glutamine--tRNA ligase (GLYMA_20G117100), Glycine max

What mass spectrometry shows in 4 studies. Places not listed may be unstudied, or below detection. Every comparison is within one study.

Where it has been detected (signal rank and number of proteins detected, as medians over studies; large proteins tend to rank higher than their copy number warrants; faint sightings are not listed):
alternative protein food | rank 1500 of 4300 (1 study)
root | rank 2200 of 5500 (1 study)
seed | rank 2100 of 3500 (1 study)
leaf | rank 3200 of 7200 (1 study)